PLIN3, Perilipin, Bos taurus

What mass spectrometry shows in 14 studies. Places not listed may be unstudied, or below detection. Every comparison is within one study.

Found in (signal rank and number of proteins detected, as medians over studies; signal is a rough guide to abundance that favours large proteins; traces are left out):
• rumen epithelium [#420 of 3000 (1 study)]
• sour cream (microbial community with Bos taurus) [#170 of 400 (1 study)]
• kidney [#680 of 5200 (1 study)]
• milk [#190 of 410 (2 studies, 170 to 210)]
• blastocyst [#470 of 2200 (2 studies, 380 to 570)]
• milk (Bos mutus with Bos taurus) [#210 of 410 (1 study)]
• kefir (microbial community with Bos taurus) [#210 of 390 (1 study)]
• granulosa cells [#720 of 4100 (1 study)]
• cottage cheese (microbial community with Bos taurus) [#350 of 700 (1 study)]
• Brie cheese (microbial community with Bos taurus) [#650 of 1400 (1 study)]
• arcuate nucleus [#1300 of 4300 (1 study)]
• myoblasts [#1400 of 4800 (1 study)]
• 8-12 cell embryo [#900 of 1600 (1 study)]
• corpus luteum [#1000 of 1700 (1 study)]
• MDBK cells [#2000 of 3100 (1 study)]
• MDBK cells (Bos taurus with Caprine alphaherpesvirus 1) [#2000 of 3100 (1 study)]
• submandibular gland [#2100 of 3100 (1 study)]

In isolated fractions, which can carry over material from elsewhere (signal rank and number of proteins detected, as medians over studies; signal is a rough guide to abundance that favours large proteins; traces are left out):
• milk, extracellular vesicles [#120 of 500 (1 study)]

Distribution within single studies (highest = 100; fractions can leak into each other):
• blastocyst 100, 8-12 cell embryo 28, 4-6 cell embryo 10

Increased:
• blastocyst vs 8-12 cell stage — pools of 4 in vivo-developed embryos from Holstein donor cows — 13× (n=4)

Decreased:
• conventional differentiation medium vs undifferentiated myoblasts in myoblast medium — primary bovine myoblast lines derived from skeletal muscle and expanded in culture — 1.5× (n=2)